## Fbxw7 knockdown versus control siRNA in cultured rat oligodendrocytes

Rat oligodendrocyte precursor cells purified from neonatal cortex were electroporated with an siRNA pool against Fbxw7 or a non-targeting control, then differentiated for three days before whole-cell proteomics with isobaric tags. FBXW7 is the substrate-recognition subunit of an SCF-type E3 ubiquitin ligase that marks proteins for proteasomal degradation. In oligodendrocytes it binds the N-terminal fragment of Myelin Regulatory Factor (MYRF), the transcription factor that drives myelin gene expression.

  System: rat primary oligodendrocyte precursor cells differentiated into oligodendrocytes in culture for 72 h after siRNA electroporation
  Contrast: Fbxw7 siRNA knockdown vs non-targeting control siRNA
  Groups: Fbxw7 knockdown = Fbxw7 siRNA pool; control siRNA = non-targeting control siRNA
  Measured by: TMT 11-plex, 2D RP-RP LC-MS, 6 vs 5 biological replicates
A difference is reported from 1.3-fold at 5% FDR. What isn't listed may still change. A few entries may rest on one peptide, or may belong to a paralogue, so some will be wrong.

Of 2978 proteins tested, 48 were higher and 19 lower in “Fbxw7 knockdown” than in “control siRNA”.

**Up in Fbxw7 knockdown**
Gpd1 (Glycerol-3-phosphate dehydrogenase [NAD(+)], cytoplasmic): 3.3x; Itgb3 (Integrin beta-3): 2.9x; Dpysl5 (Dihydropyrimidinase-related protein 5): 2.8x; Myo1d (Unconventional myosin-Id): 2.1x; Fam107b (Protein FAM107B): 2.1x; Vsnl1 (Visinin-like protein 1): 2x; Ppp1r14a (Protein phosphatase 1 regulatory subunit 14A): 1.9x; Pea15 (Astrocytic phosphoprotein PEA-15): 1.8x; Pex11a (Peroxisomal membrane protein 11A): 1.8x; Pex5l (PEX5-related protein): 1.7x.
Entpd5 (Ectonucleoside triphosphate diphosphohydrolase 5): 1.7x; Sgk2 (Serine/threonine-protein kinase Sgk2): 1.6x; Homer3 (Homer protein homolog 3): 1.6x; Bcan (Brevican core protein): 1.6x; Grm7 (Metabotropic glutamate receptor 7): 1.6x; Sv2a (Synaptic vesicle glycoprotein 2A): 1.6x; Gjc2 (Gap junction gamma-2 protein): 1.6x; Cyp51a1 (Lanosterol 14-alpha demethylase): 1.6x; Acy1a (Aminoacylase-1A): 1.5x; Eml2 (Echinoderm microtubule-associated protein-like 2): 1.5x.
Aplp2 (Amyloid beta precursor like protein 2): 1.5x; Daglb (Diacylglycerol lipase-beta): 1.5x; Alad (Delta-aminolevulinic acid dehydratase): 1.5x; Fam162a (Protein FAM162A): 1.5x; Fah (Fumarylacetoacetase): 1.4x; Neo1 (Neogenin): 1.4x; Faah (Fatty-acid amide hydrolase 1): 1.4x; Plcl1 (Inactive phospholipase C-like protein 1): 1.4x; Man2a1 (Alpha-mannosidase 2): 1.4x; Cdh6 (Cadherin-6): 1.4x.
Acat2 (Acetyl-CoA acetyltransferase, cytosolic): 1.4x; Dhcr24 (Delta(24)-sterol reductase): 1.4x; Mdga1 (MAM domain-containing glycosylphosphatidylinositol anchor protein 1): 1.3x; St3gal4 (CMP-N-acetylneuraminate-beta-galactosamide-alpha-2,3-sialyltransferase 4): 1.3x; Ehd1 (EH domain-containing protein 1): 1.3x; Inpp4a (Inositol polyphosphate-4-phosphatase type I A): 1.3x; Eml1 (Echinoderm microtubule-associated protein-like 1): 1.3x; Rap2b (Ras-related protein Rap-2b): 1.3x; Picalm (Phosphatidylinositol-binding clathrin assembly protein): 1.3x; Ldlr (Low-density lipoprotein receptor): 1.3x.
Gpd2 (Glycerol-3-phosphate dehydrogenase, mitochondrial): 1.3x; Il6st (Interleukin-6 receptor subunit beta): 1.3x; Mindy1 (Ubiquitin carboxyl-terminal hydrolase MINDY-1): 1.3x; Gatm (Glycine amidinotransferase, mitochondrial): 1.3x; Slc15a4 (Solute carrier family 15 member 4): 1.3x; Tppp (Tubulin polymerization-promoting protein): 1.3x; Cpox (Oxygen-dependent coproporphyrinogen-III oxidase, mitochondrial): 1.3x; Idh1 (Isocitrate dehydrogenase [NADP] cytoplasmic): 1.3x.

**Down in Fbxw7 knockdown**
Slc38a3 (Sodium-coupled neutral amino acid transporter 3): 1.7x; Htra1 (Serine protease HTRA1): 1.7x; Padi2 (Protein-arginine deiminase type-2): 1.6x; Caskin1 (Caskin-1): 1.6x; Pde1c (Dual specificity calcium/calmodulin-dependent 3',5'-cyclic nucleotide phosphodiesterase 1C): 1.5x; Hdac4 (Histone deacetylase 4): 1.5x; Gpr37l1 (G-protein coupled receptor 37-like 1): 1.5x; Slc12a7 (Solute carrier family 12 member 7): 1.4x; Oxct1 (Succinyl-CoA:3-ketoacid coenzyme A transferase 1, mitochondrial): 1.4x; Slc1a1 (Excitatory amino acid transporter 3): 1.3x; Pou3f3 (POU domain, class 3, transcription factor 3): 1.3x; Acsl4 (Long-chain-fatty-acid--CoA ligase 4): 1.3x; Acsbg1 (Long-chain-fatty-acid--CoA ligase ACSBG1): 1.3x; Alcam (CD166 antigen): 1.3x; Rrm2 (Ribonucleoside-diphosphate reductase subunit M2): 1.3x; Dhtkd1 (2-oxoadipate dehydrogenase complex component E1): 1.3x; Znf24 (Zinc finger protein 24): 1.3x; Pdgfra (Platelet-derived growth factor receptor alpha): 1.3x; Clu (Clusterin): 1.3x.

Several proteins typical of maturing, myelinating oligodendrocytes are higher after knockdown, including GPD1, the gap-junction protein GJC2 (Cx47) and TPPP. The precursor marker PDGFRA is modestly lower. Together these point toward more advanced differentiation, consistent with greater MYRF activity, but the changes are mostly under twofold.